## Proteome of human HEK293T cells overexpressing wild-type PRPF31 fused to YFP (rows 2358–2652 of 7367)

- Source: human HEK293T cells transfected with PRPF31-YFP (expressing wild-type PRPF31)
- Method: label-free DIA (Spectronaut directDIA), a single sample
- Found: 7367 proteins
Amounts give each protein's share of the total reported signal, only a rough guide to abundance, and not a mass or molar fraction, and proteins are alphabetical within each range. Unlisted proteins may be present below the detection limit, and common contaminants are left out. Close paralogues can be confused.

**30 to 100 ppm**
- AAR2
- AATF
- ABT1
- ACTR10
- ADNP
- AHNAK
- ALG6
- ANKLE2
- AP1S1
- AP1S2
- APPL1
- ARG2
- ARHGAP17
- ARIH1
- ARL6IP4
- ARL6IP5
- ARMC1
- ASCC1
- ASCC3
- ASF1B
- ATG9A
- ATP1B1
- ATP6AP2
- ATXN7L3B
- AURKB
- BID
- BRK1
- CAND2
- CARS2
- CCDC12
- CCDC25
- CCDC97
- CD320
- CD9
- CDC16
- CDC40
- CDK5
- CELF2
- CEP170
- CHAF1A
- CHCHD4
- CHLSN
- CKAP2
- CNOT9
- CORO7
- CPS1
- CPT2
- CRIPT
- CSTF2T
- CWC22
- CYP51A1
- DBT
- DCPS
- DDX10
- DHRS7
- DHX29
- DHX36
- DHX38
- DICER1
- DIDO1
- DLGAP5
- DNM1
- DPCD
- DR1
- DSG2
- DUS3L
- DVL2
- EEA1
- EHD1
- EIF2D
- EIF4EBP1
- EMC3
- ENO2
- ENPEP
- EPHA7
- EPN1
- EPS15
- ERAL1
- ERCC6L
- ESF1
- ESYT2
- EXOC4
- EXOC7
- EXOSC7
- FAHD1
- FLOT2
- FTH1
- FTL
- FUNDC2
- GBA1
- GIT1
- GLYR1
- GMNN
- GMPR2
- GNG12
- GPATCH4
- GSTK1
- GSTM3
- H3-7
- HARS2
- HMGN5
- HNRNPLL
- HTATIP2
- IGF2R
- ILK
- INTS13
- KIF1C
- KIN
- LANCL2
- LARS2
- LCLAT1
- LEMD3
- LRBA
- LRRC41
- LSR
- LYRM7
- MAGT1
- MAIP1
- MAN2B1
- MAP1LC3B2/MAP1LC3B
- MAPK14
- MARCKS
- MARK3
- MAZ
- MCRIP1
- MCU
- ME3
- MED4
- METTL13
- MIA3
- MICOS13
- MMUT
- MOV10
- MRPL1
- MRPL14
- MRPL34
- MRPL39
- MRPL43
- MRPL48
- MSI2
- MTOR
- MTPAP
- MTX1
- MYH14
- MYO1D
- NAT14
- NAXE
- NCAPG2
- NDRG2
- NDUFB9
- NDUFS6
- NECAP2
- NEK7
- NFU1
- NIPSNAP3A
- NOL10
- NOSIP
- NPTN
- NT5C3B
- NT5DC1
- NT5DC2
- NUDCD3
- NUDT16L1
- NUDT3
- NUP188
- NUP35
- NVL
- OCIAD2
- OPA1
- ORC2
- OTUD6B
- PAF1
- PANK4
- PAXBP1
- PC
- PCGF2
- PCYT1A
- PGM2L1
- PICALM
- PIH1D1
- PKN1
- PLIN3
- PLOD1
- POFUT1
- POGZ
- POLA2
- POLR1D
- POLR1E
- POLR1G
- POLR2D
- POLR2I
- POLR3C
- POLR3F
- PPM1B
- PPM1F
- PPP1R2
- PPP3CA
- PPP3CB
- PRCC
- PRIM2
- PRMT3
- PRRC1
- PTP4A1
- QRICH1
- QTRT2
- RAB11FIP1
- RAB23
- RABGGTA
- RAP1B
- RAP1GDS1
- RBM12B
- RBM15
- RFC1
- RHOB
- RIC8A
- RIDA
- RIF1
- RIOK2
- RIOX1
- RNASEH2B
- RNF126
- RNF2
- RNF40
- RPE
- RRAGD
- RRBP1
- RTF1
- SCAMP1
- SCAMP3
- SCD
- SCIN
- SCYL2
- SDF2L1
- SELENBP1
- SEPTIN6
- SETD3
- SLC27A2
- SLC7A1
- SMAD4
- SMARCD1
- SNAP23
- SPC24
- SRPK2
- STRN
- STRN4
- STXBP2
- SYNGR1
- TACO1
- TBCC
- TBL1X
- TELO2
- TET1
- THYN1
- TIMM8A
- TJP1
- TMEM214
- TMEM70
- TMX2
- TOE1
- TPMT
- TPX2
- TRIP12
- TRMT1L
- TSG101
- TSSC4
- TTC27
- TTC4
- TTN
- TUBGCP4
- TXNDC9
- UBE2S
- UBE3A
- UBE3C
- UBXN7
- UGGT1
- URGCP
- UTP25
- VAMP7
- WASF2
- WDR48
- WDR62
- WDR74
- WDR75
- WDR82
- YEATS4
- YTHDF2
- ZC3H14
- ZC3H4
- ZMAT2
- ZMYM2
- ZNF512
- ZNF598
- ZNF622
- ZNF638
- ZW10